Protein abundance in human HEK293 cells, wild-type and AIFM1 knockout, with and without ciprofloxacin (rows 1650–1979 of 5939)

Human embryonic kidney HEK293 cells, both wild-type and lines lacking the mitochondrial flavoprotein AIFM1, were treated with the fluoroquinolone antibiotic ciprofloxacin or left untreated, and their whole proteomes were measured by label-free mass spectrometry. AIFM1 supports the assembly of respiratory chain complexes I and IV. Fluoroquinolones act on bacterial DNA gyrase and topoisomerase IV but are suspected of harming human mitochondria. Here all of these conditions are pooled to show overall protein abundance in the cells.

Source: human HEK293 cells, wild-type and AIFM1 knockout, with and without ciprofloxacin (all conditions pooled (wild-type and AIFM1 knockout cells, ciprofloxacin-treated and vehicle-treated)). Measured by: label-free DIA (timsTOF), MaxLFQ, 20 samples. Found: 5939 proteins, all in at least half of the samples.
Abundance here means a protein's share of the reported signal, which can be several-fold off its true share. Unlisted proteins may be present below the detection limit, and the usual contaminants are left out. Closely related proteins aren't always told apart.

Symbol	Protein	Amount (ppm)	Found in
DBN1	Drebrin	110	20/20
AAAS	Aladin	110	20/20
TM9SF1	Transmembrane 9 superfamily member 1	110	20/20
ARHGEF7	Rho guanine nucleotide exchange factor 7	110	20/20
PODXL	Podocalyxin	110	20/20
PDPR	Pyruvate dehydrogenase phosphatase regulatory subunit, mitochondrial	110	20/20
NUP133	Nuclear pore complex protein Nup133	110	20/20
GATD3	Glutamine amidotransferase-like class 1 domain-containing protein 3, mitochondrial	110	20/20
NAT10	RNA cytidine acetyltransferase	110	20/20
SKIC2	Superkiller complex protein 2	110	20/20
CRYZ	Quinone oxidoreductase	110	20/20
WRNIP1	ATPase WRNIP1	110	20/20
RPTOR	Regulatory-associated protein of mTOR	110	20/20
MGAT2	Alpha-1,6-mannosyl-glycoprotein 2-beta-N-acetylglucosaminyltransferase	110	20/20
ARL3	ADP-ribosylation factor-like protein 3	110	20/20
FBL	rRNA 2'-O-methyltransferase fibrillarin	110	20/20
PRKCSH	Glucosidase 2 subunit beta	110	20/20
INTS13	Integrator complex subunit 13	110	20/20
NRDC	Nardilysin	110	20/20
UBE2Z	Ubiquitin-conjugating enzyme E2 Z	110	20/20
TXNRD1	Thioredoxin reductase 1, cytoplasmic	110	20/20
SEPTIN9	Septin-9	110	20/20
IDH2	Isocitrate dehydrogenase [NADP], mitochondrial	110	20/20
KNTC1	Kinetochore-associated protein 1	110	20/20
GNAS	Guanine nucleotide-binding protein G(s) subunit alpha isoforms short	110	20/20
WAPL	Wings apart-like protein homolog	110	20/20
SLC25A20	Mitochondrial carnitine/acylcarnitine carrier protein	110	20/20
LAMP1	Lysosome-associated membrane glycoprotein 1	110	20/20
PRXL2A	Peroxiredoxin-like 2A	110	20/20
CAPNS1	Calpain small subunit 1	110	20/20
ADK	Adenosine kinase	110	20/20
FANCD2	Fanconi anemia group D2 protein	110	20/20
EPN1	Epsin-1	110	20/20
PIK3R4	Phosphoinositide 3-kinase regulatory subunit 4	110	20/20
DIAPH3	Protein diaphanous homolog 3	110	20/20
POLR2E	DNA-directed RNA polymerases I, II, and III subunit RPABC1	110	20/20
GNL3L	Guanine nucleotide-binding protein-like 3-like protein	110	20/20
LCLAT1	Lysocardiolipin acyltransferase 1	110	20/20
FAR1	Fatty acyl-CoA reductase 1	110	20/20
NOB1	RNA-binding protein NOB1	110	20/20
DNAJC3	DnaJ homolog subfamily C member 3	110	20/20
EDC3	Enhancer of mRNA-decapping protein 3	110	20/20
TUBGCP3	Gamma-tubulin complex component 3	110	20/20
PDCD6	Programmed cell death protein 6	110	20/20
DYNLRB1	Dynein light chain roadblock-type 1	110	20/20
WBP2	WW domain-binding protein 2	110	20/20
FAHD2A	Oxaloacetate tautomerase FAHD2A, mitochondrial	110	20/20
RAD17	Cell cycle checkpoint protein RAD17	110	20/20
FKBP15	FK506-binding protein 15	110	20/20
CA8	Carbonic anhydrase-related protein	110	20/20
PAFAH1B3	Platelet-activating factor acetylhydrolase IB subunit alpha1	110	20/20
SLIT2	Slit homolog 2 protein	110	20/20
AARSD1	Alanyl-tRNA editing protein Aarsd1	110	20/20
NOP2	28S rRNA (cytosine(4447)-C(5))-methyltransferase	110	20/20
RPS12	Small ribosomal subunit protein eS12	110	20/20
CERS6	Ceramide synthase 6	110	20/20
PIR	Pirin	110	20/20
INTS11	Integrator complex subunit 11	110	20/20
VPS13C	Intermembrane lipid transfer protein VPS13C	110	20/20
SMARCB1	SWI/SNF-related matrix-associated actin-dependent regulator of chromatin subfamily B member 1	110	20/20
ELAVL1	ELAV-like protein 1	110	20/20
SLC27A4	Long-chain fatty acid transport protein 4	110	20/20
ATXN2L	Ataxin-2-like protein	110	20/20
BCR	Breakpoint cluster region protein	110	20/20
UBE3C	Ubiquitin-protein ligase E3C	110	20/20
ACAD11	Acyl-CoA dehydrogenase family member 11	100	20/20
PPIL1	Peptidyl-prolyl cis-trans isomerase-like 1	100	20/20
ATP5PO	ATP synthase peripheral stalk subunit OSCP, mitochondrial	100	20/20
RANBP3	Ran-binding protein 3	100	20/20
PAF1	RNA polymerase II-associated factor 1 homolog	100	20/20
VMA21	Vacuolar ATPase assembly integral membrane protein VMA21	100	20/20
ZFR	Zinc finger RNA-binding protein	100	20/20
ILKAP	Integrin-linked kinase-associated serine/threonine phosphatase 2C	100	20/20
SERBP1	SERPINE1 mRNA-binding protein 1	100	20/20
DPF2	Zinc finger protein ubi-d4	100	20/20
ALG5	Dolichyl-phosphate beta-glucosyltransferase	100	20/20
MRPS30	Large ribosomal subunit protein mL65	100	20/20
STUB1	E3 ubiquitin-protein ligase CHIP	100	20/20
ERLIN1	Erlin-1	100	20/20
ACOT8	Acyl-coenzyme A thioesterase 8	100	20/20
EIF2AK2	Interferon-induced, double-stranded RNA-activated protein kinase	100	20/20
WDR81	WD repeat-containing protein 81	100	20/20
ATL2	Atlastin-2	100	20/20
NQO2	Ribosyldihydronicotinamide dehydrogenase [quinone]	100	20/20
DPP9	Dipeptidyl peptidase 9	100	20/20
NDUFA9	NADH dehydrogenase [ubiquinone] 1 alpha subcomplex subunit 9, mitochondrial	100	20/20
MMS19	MMS19 nucleotide excision repair protein homolog	100	20/20
CDKAL1	Threonylcarbamoyladenosine tRNA methylthiotransferase	100	20/20
EIF4A2	Eukaryotic initiation factor 4A-II	100	20/20
CLPX	ATP-dependent clpX-like chaperone, mitochondrial	100	20/20
TWF2	Twinfilin-2	100	20/20
HSPA14	Heat shock 70 kDa protein 14	100	20/20
GOPC	Golgi-associated PDZ and coiled-coil motif-containing protein	100	20/20
ARAF	Serine/threonine-protein kinase A-Raf	100	20/20
VPS51	Vacuolar protein sorting-associated protein 51 homolog	100	20/20
CDK2	Cyclin-dependent kinase 2	100	20/20
TFIP11	Tuftelin-interacting protein 11	100	20/20
ZNF326	DBIRD complex subunit ZNF326	100	20/20
GPKOW	G-patch domain and KOW motifs-containing protein	100	20/20
MRPS22	Small ribosomal subunit protein mS22	100	20/20
ADAR	Double-stranded RNA-specific adenosine deaminase	100	20/20
ACTR1B	Beta-centractin	100	20/20
MAIP1	m-AAA protease-interacting protein 1, mitochondrial	100	20/20
TRAFD1	TRAF-type zinc finger domain-containing protein 1	100	20/20
CKAP5	Cytoskeleton-associated protein 5	100	20/20
ACSF3	Malonate--CoA ligase ACSF3, mitochondrial	100	20/20
CLCC1	Chloride channel CLIC-like protein 1	100	20/20
UBE2S	Ubiquitin-conjugating enzyme E2 S	100	20/20
NUDT4	Diphosphoinositol polyphosphate phosphohydrolase 2	100	20/20
NDUFA4	Cytochrome c oxidase subunit NDUFA4	100	20/20
PDS5B	Sister chromatid cohesion protein PDS5 homolog B	100	20/20
ZC3H18	Zinc finger CCCH domain-containing protein 18	100	20/20
SNTB2	Beta-2-syntrophin	100	20/20
OPA1	Dynamin-like GTPase OPA1, mitochondrial	100	20/20
AASS	Alpha-aminoadipic semialdehyde synthase, mitochondrial	100	20/20
CHUK	Inhibitor of nuclear factor kappa-B kinase subunit alpha	100	20/20
TRAPPC3	Trafficking protein particle complex subunit 3	100	20/20
TBL3	Transducin beta-like protein 3	100	20/20
UBXN1	UBX domain-containing protein 1	100	20/20
PPCS	Phosphopantothenate--cysteine ligase	100	20/20
PNPLA6	Patatin-like phospholipase domain-containing protein 6	100	20/20
MRPS28	Small ribosomal subunit protein bS1m	100	20/20
COPS2	COP9 signalosome complex subunit 2	100	20/20
TAB1	TGF-beta-activated kinase 1 and MAP3K7-binding protein 1	100	20/20
OSBPL3	Oxysterol-binding protein-related protein 3	100	20/20
TRAPPC9	Trafficking protein particle complex subunit 9	100	20/20
ANKRD52	Serine/threonine-protein phosphatase 6 regulatory ankyrin repeat subunit C	100	20/20
MED17	Mediator of RNA polymerase II transcription subunit 17	100	20/20
OSGEP	tRNA N6-adenosine threonylcarbamoyltransferase	100	20/20
REPS1	RalBP1-associated Eps domain-containing protein 1	100	20/20
NISCH	Nischarin	100	20/20
MSI1	RNA-binding protein Musashi homolog 1	100	20/20
UBE2Q1	Ubiquitin-conjugating enzyme E2 Q1	100	20/20
PHPT1	14 kDa phosphohistidine phosphatase	100	20/20
MOV10	Helicase MOV-10	100	20/20
PTK2	Focal adhesion kinase 1	100	20/20
DPYSL4	Dihydropyrimidinase-related protein 4	100	20/20
RBM17	Splicing factor 45	100	20/20
USP24	Ubiquitin carboxyl-terminal hydrolase 24	100	20/20
THOC2	THO complex subunit 2	100	20/20
MRPS15	Small ribosomal subunit protein uS15m	100	20/20
NUP107	Nuclear pore complex protein Nup107	100	20/20
PITRM1	Presequence protease, mitochondrial	100	20/20
POLR3B	DNA-directed RNA polymerase III subunit RPC2	100	20/20
SREK1	Splicing regulatory glutamine/lysine-rich protein 1	100	20/20
VCAN	Versican core protein	100	20/20
DNAJB4	DnaJ homolog subfamily B member 4	100	20/20
NUP160	Nuclear pore complex protein Nup160	100	20/20
SDCBP	Syntenin-1	100	20/20
HSD17B11	Estradiol 17-beta-dehydrogenase 11	100	20/20
TMX2	Thioredoxin-related transmembrane protein 2	100	20/20
KDM3B	Lysine-specific demethylase 3B	100	20/20
TLE1	Transducin-like enhancer protein 1	99	20/20
DNM1L	Dynamin-1-like protein	99	20/20
PCYT2	Ethanolamine-phosphate cytidylyltransferase	99	20/20
RP2	Protein XRP2	99	20/20
LMAN2L	VIP36-like protein	99	20/20
MTHFD2	Bifunctional methylenetetrahydrofolate dehydrogenase/cyclohydrolase, mitochondrial	99	20/20
SMARCC1	SWI/SNF complex subunit SMARCC1	99	20/20
BABAM2	BRISC and BRCA1-A complex member 2	99	20/20
GLA	Alpha-galactosidase A	99	20/20
XPNPEP3	Xaa-Pro aminopeptidase 3	99	20/20
NUP214	Nuclear pore complex protein Nup214	99	20/20
DPCD	Protein DPCD	99	20/20
CIAO1	Probable cytosolic iron-sulfur protein assembly protein CIAO1	99	20/20
PIGS	GPI-anchor transamidase component PIGS	99	20/20
CAND2	Cullin-associated NEDD8-dissociated protein 2	98	20/20
ZNF622	Cytoplasmic 60S subunit biogenesis factor ZNF622	98	20/20
HSD17B7	3-keto-steroid reductase/17-beta-hydroxysteroid dehydrogenase 7	98	20/20
SPART	Spartin	98	20/20
PLCG2	1-phosphatidylinositol 4,5-bisphosphate phosphodiesterase gamma-2	98	20/20
IVD	Isovaleryl-CoA dehydrogenase, mitochondrial	98	20/20
BCCIP	BRCA2 and CDKN1A-interacting protein	98	20/20
YARS2	Tyrosine--tRNA ligase, mitochondrial	98	20/20
TBC1D9B	TBC1 domain family member 9B	98	20/20
COPS5	COP9 signalosome complex subunit 5	98	20/20
TRIM2	Tripartite motif-containing protein 2	98	20/20
PGLS	6-phosphogluconolactonase	98	20/20
TRIP12	E3 ubiquitin-protein ligase TRIP12	98	20/20
LRRFIP2	Leucine-rich repeat flightless-interacting protein 2	98	20/20
ARRB2	Beta-arrestin-2	98	20/20
HAUS6	HAUS augmin-like complex subunit 6	98	20/20
OSBPL6	Oxysterol-binding protein-related protein 6	98	20/20
CARS1	Cysteine--tRNA ligase, cytoplasmic	97	20/20
DCTN5	Dynactin subunit 5	97	20/20
OCRL	Inositol polyphosphate 5-phosphatase OCRL	97	20/20
DDX59	Probable ATP-dependent RNA helicase DDX59	97	19/20
NUBP2	Cytosolic Fe-S cluster assembly factor NUBP2	97	20/20
DCAKD	Dephospho-CoA kinase domain-containing protein	97	20/20
SCAMP4	Secretory carrier-associated membrane protein 4	97	20/20
TUT4	Terminal uridylyltransferase 4	97	20/20
ZFYVE26	Zinc finger FYVE domain-containing protein 26	97	20/20
PRTFDC1	Phosphoribosyltransferase domain-containing protein 1	96	20/20
UBXN7	UBX domain-containing protein 7	96	20/20
DCAF1	DDB1- and CUL4-associated factor 1	96	20/20
XPO7	Exportin-7	96	20/20
STAT5B	Signal transducer and activator of transcription 5B	96	20/20
CHD1L	Chromodomain-helicase-DNA-binding protein 1-like	96	20/20
IBA57	Iron-sulfur cluster assembly factor IBA57, mitochondrial	96	20/20
C3	Complement C3	96	20/20
MYO1B	Unconventional myosin-Ib	95	20/20
ASCC3	Activating signal cointegrator 1 complex subunit 3	95	20/20
DBT	Lipoamide acyltransferase component of branched-chain alpha-keto acid dehydrogenase complex, mitochondrial	95	20/20
QNG1	Queuosine 5'-phosphate N-glycosylase/hydrolase	95	20/20
GCLM	Glutamate--cysteine ligase regulatory subunit	95	20/20
LGMN	Legumain	95	20/20
SETD1A	Histone-lysine N-methyltransferase SETD1A	95	20/20
MGST2	Microsomal glutathione S-transferase 2	95	20/20
MAP1A	Microtubule-associated protein 1A	95	20/20
UBR7	Putative E3 ubiquitin-protein ligase UBR7	95	20/20
L3HYPDH	Trans-3-hydroxy-L-proline dehydratase	95	20/20
GAK	Cyclin-G-associated kinase	95	20/20
TRIM26	Tripartite motif-containing protein 26	95	20/20
SOD2	Superoxide dismutase [Mn], mitochondrial	95	20/20
ZNF638	Zinc finger protein 638	95	20/20
AGPAT1	1-acyl-sn-glycerol-3-phosphate acyltransferase alpha	95	20/20
YIPF4	Protein YIPF4	95	20/20
HMBS	Porphobilinogen deaminase	95	20/20
UBFD1	Ubiquitin domain-containing protein UBFD1	94	20/20
ZFYVE16	Zinc finger FYVE domain-containing protein 16	94	20/20
CUL4B	Cullin-4B	94	20/20
RFC2	Replication factor C subunit 2	94	20/20
PBDC1	Protein PBDC1	94	20/20
POLR2H	DNA-directed RNA polymerases I, II, and III subunit RPABC3	94	20/20
PDCD4	Programmed cell death protein 4	94	20/20
DIDO1	Death-inducer obliterator 1	94	20/20
NEDD4L	E3 ubiquitin-protein ligase NEDD4-like	94	20/20
BCL2L13	Bcl-2-like protein 13	94	20/20
NUP88	Nuclear pore complex protein Nup88	94	20/20
CDKN2A	Cyclin-dependent kinase inhibitor 2A	94	20/20
SMARCA5	SWI/SNF-related matrix-associated actin-dependent regulator of chromatin subfamily A member 5	94	20/20
PHAX	Phosphorylated adapter RNA export protein	94	20/20
LPCAT1	Lysophosphatidylcholine acyltransferase 1	94	20/20
PTPN13	Tyrosine-protein phosphatase non-receptor type 13	93	20/20
SNX6	Sorting nexin-6	93	20/20
OSBPL1A	Oxysterol-binding protein-related protein 1	93	20/20
CRYZL1	Quinone oxidoreductase-like protein 1	93	20/20
LTV1	Protein LTV1 homolog	93	20/20
SENP3	Sentrin-specific protease 3	93	20/20
ACTL6A	Actin-like protein 6A	93	20/20
LSM14A	Protein LSM14 homolog A	93	20/20
FAM83D	Protein FAM83D	93	20/20
RPS28	Small ribosomal subunit protein eS28	93	20/20
CLCN7	H(+)/Cl(-) exchange transporter 7	93	20/20
RPS6KC1	Ribosomal protein S6 kinase delta-1	93	20/20
ACTR1A	Alpha-centractin	93	20/20
UGDH	UDP-glucose 6-dehydrogenase	93	20/20
CYC1	Cytochrome c1, heme protein, mitochondrial	93	20/20
PIGU	GPI-anchor transamidase component PIGU	93	20/20
TTC27	Tetratricopeptide repeat protein 27	93	20/20
PDXDC1	Pyridoxal-dependent decarboxylase domain-containing protein 1	93	20/20
PTPMT1	Phosphatidylglycerophosphatase and protein-tyrosine phosphatase 1	93	20/20
STRIP1	Striatin-interacting protein 1	93	20/20
MED4	Mediator of RNA polymerase II transcription subunit 4	92	20/20
MRPL35	Large ribosomal subunit protein bL35m	92	20/20
FPGT	Fucose-1-phosphate guanylyltransferase	92	20/20
LARP4	La-related protein 4	92	20/20
BRD2	Bromodomain-containing protein 2	92	20/20
PES1	Pescadillo homolog	92	20/20
PAK1	Serine/threonine-protein kinase PAK 1	92	20/20
FKBP10	Peptidyl-prolyl cis-trans isomerase FKBP10	92	20/20
UCK2	Uridine-cytidine kinase 2	92	20/20
ANAPC1	Anaphase-promoting complex subunit 1	92	20/20
WDR41	WD repeat-containing protein 41	92	20/20
TMEM70	Transmembrane protein 70, mitochondrial	92	20/20
LAMTOR1	Ragulator complex protein LAMTOR1	92	20/20
RPAP1	RNA polymerase II-associated protein 1	92	20/20
GEMIN6	Gem-associated protein 6	92	20/20
GABPA	GA-binding protein alpha chain	92	20/20
WDR3	WD repeat-containing protein 3	92	20/20
ATG16L1	Autophagy-related protein 16-1	92	20/20
GHITM	Growth hormone-inducible transmembrane protein	92	20/20
CUSTOS	Protein CUSTOS	91	20/20
REL	Proto-oncogene c-Rel	91	20/20
PANK4	4'-phosphopantetheine phosphatase	91	20/20
LSM6	U6 snRNA-associated Sm-like protein LSm6	91	20/20
LLGL1	Lethal(2) giant larvae protein homolog 1	91	20/20
SLC39A10	Zinc transporter ZIP10	91	20/20
USP39	Ubiquitin carboxyl-terminal hydrolase 39	91	20/20
TRAPPC8	Trafficking protein particle complex subunit 8	91	20/20
ATP5PB	ATP synthase peripheral stalk subunit b, mitochondrial	91	20/20
YWHAH	14-3-3 protein eta	91	20/20
TBCC	Tubulin-specific chaperone C	91	20/20
PNN	Pinin	91	20/20
ARHGEF2	Rho guanine nucleotide exchange factor 2	91	20/20
TRABD	TraB domain-containing protein	91	20/20
WDR73	Integrator complex assembly factor WDR73	91	20/20
SYPL1	Synaptophysin-like protein 1	91	20/20
RAB3B	Ras-related protein Rab-3B	91	20/20
TM9SF3	Transmembrane 9 superfamily member 3	91	20/20
TRAPPC2L	Trafficking protein particle complex subunit 2-like protein	91	20/20
GET4	Golgi to ER traffic protein 4 homolog	91	20/20
MRPL40	Large ribosomal subunit protein mL40	90	20/20
EIF4G2	Eukaryotic translation initiation factor 4 gamma 2	90	20/20
FAM120B	Constitutive coactivator of peroxisome proliferator-activated receptor gamma	90	20/20
SNRPD2	Small nuclear ribonucleoprotein Sm D2	90	20/20
TOR1AIP1	Torsin-1A-interacting protein 1	90	20/20
SEC22B	Vesicle-trafficking protein SEC22b	90	20/20
MYCBP2	E3 ubiquitin-protein ligase MYCBP2	90	20/20
PLCB3	1-phosphatidylinositol 4,5-bisphosphate phosphodiesterase beta-3	90	20/20
PRKD3	Serine/threonine-protein kinase D3	90	20/20
CUTC	Copper homeostasis protein cutC homolog	90	20/20
SNX14	Sorting nexin-14	89	20/20
SIRT1	NAD-dependent protein deacetylase sirtuin-1	89	20/20
NDUFS3	NADH dehydrogenase [ubiquinone] iron-sulfur protein 3, mitochondrial	89	20/20
SRP9	Signal recognition particle 9 kDa protein	89	20/20
PITHD1	PITH domain-containing protein 1	89	20/20
MSTO1	Protein misato homolog 1	89	20/20
PLK1	Serine/threonine-protein kinase PLK1	89	20/20
BRD4	Bromodomain-containing protein 4	89	20/20
MBOAT7	Membrane-bound acylglycerophosphatidylinositol O-acyltransferase MBOAT7	89	20/20
ARK2N	Protein ARK2N	89	20/20
JAK1	Tyrosine-protein kinase JAK1	89	20/20
CYP51A1	Lanosterol 14-alpha demethylase	89	20/20
CERT1	Ceramide transfer protein	89	20/20
ERCC2	General transcription and DNA repair factor IIH helicase subunit XPD	89	20/20
CD47	Leukocyte surface antigen CD47	89	20/20
MMUT	Methylmalonyl-CoA mutase, mitochondrial	88	20/20
NCOA5	Nuclear receptor coactivator 5	88	20/20
MLLT11	Protein AF1q	88	20/20
MTCH1	Mitochondrial carrier homolog 1	88	20/20
NDRG3	Protein NDRG3	88	20/20
PPIG	Peptidyl-prolyl cis-trans isomerase G	88	20/20
MORC4	MORC family CW-type zinc finger protein 4	88	13/20
CCS	Copper chaperone for superoxide dismutase	88	20/20
FASTKD5	FAST kinase domain-containing protein 5, mitochondrial	88	20/20
SYNJ2BP	Synaptojanin-2-binding protein	87	20/20
PSMD7	26S proteasome non-ATPase regulatory subunit 7	87	20/20
RSU1	Ras suppressor protein 1	87	20/20
CDC42BPB	Serine/threonine-protein kinase MRCK beta	87	20/20